Rattus norvegicus Bri3bp (Bri3 binding protein) [Q5U3Z5]

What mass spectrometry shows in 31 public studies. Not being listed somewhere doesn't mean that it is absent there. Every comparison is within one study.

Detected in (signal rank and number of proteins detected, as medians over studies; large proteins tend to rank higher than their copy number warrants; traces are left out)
- cerebral cortex	rank 1100 of 3900 (1 study)
- neocortex	rank 1100 of 3300 (1 study)
- cortical neurons	rank 1300 of 4700 (1 study)
- INS-1E cells	rank 2400 of 10000 (1 study)
- kidney	rank 2400 of 7600 (2 studies, 1700 to 3200)
- R28 cells	rank 1800 of 4200 (1 study)
- oligodendrocyte precursor cells	rank 1800 of 3400 (1 study)
- hippocampus	rank 2100 of 4800 (7 studies, 1400 to 3500)
- INS-1 cells	rank 2200 of 4600 (1 study)
- nucleus accumbens	rank 2500 of 5900 (2 studies, 1900 to 3100)
- medial amygdala	rank 2200 of 4500 (1 study)
- liver	rank 2800 of 5600 (2 studies, 1500 to 4100)
- NR8383 cells	rank 3000 of 6000 (1 study)
- thymus	rank 2400 of 3800 (1 study)
- heart primordium	rank 3600 of 7200 (1 study)
- kidney tubules	rank 3400 of 5900 (1 study)
- medial prefrontal cortex	rank 3000 of 4500 (1 study)
- trigeminal ganglion	rank 3200 of 4800 (1 study)
- primitive heart tube	rank 4100 of 7100 (1 study)
- heart	rank 4200 of 6700 (1 study)
- glomerulus	rank 4300 of 6200 (1 study)

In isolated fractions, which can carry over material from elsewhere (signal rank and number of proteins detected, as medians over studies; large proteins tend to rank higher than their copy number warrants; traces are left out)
- INS-1E cells, membranes	rank 1100 of 9300 (1 study)
- brain, synaptic vesicles	rank 850 of 3200 (1 study)
- L6 myoblasts, membranes	rank 1300 of 6200 (1 study)

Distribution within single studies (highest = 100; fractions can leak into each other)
- fractions of INS-1E cells: membranes 100, whole 38, nucleus 17

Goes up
- colonic epithelial cells isolated from male Wistar Munich rats | bile acid diet (1% w/w, 10 days) vs control diet | 1.3× (n=5)

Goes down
- membrane-enriched fraction of rat L6 myoblast cell line differentiated into myotubes | 3 days of differentiation vs undifferentiated myoblasts | 1.8× (n=3)
- membrane-enriched fraction of rat L6 myoblast cell line differentiated into myotubes | 7-day myotubes vs undifferentiated myoblasts | 2.3× (n=3)

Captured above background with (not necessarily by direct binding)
- streptavidin pull-downs of pacSph-labelled sphingolipid-protein complexes from Sgpl1-knockout rat Ins1E cells | UV crosslinking vs no UV, after pacSph labelling | 20× (n=4, technical repeats)

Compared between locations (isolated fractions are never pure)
- Rattus norvegicus brain | synaptic vesicle fraction vs synaptosome fraction | 3.4× higher (n=3)
- Rattus norvegicus INS-1E cells | membrane fraction vs total lysate | 2.1× higher (n=3)
- Rattus norvegicus INS-1E cells | nucleus vs total lysate | 2.4× lower (n=3)

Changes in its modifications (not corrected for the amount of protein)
- S250 phosphorylation (Q5U3Z5): kidney of Wistar rats | cyclosporine A (3 weeks) vs saline vehicle | 2.1× lower (n=4)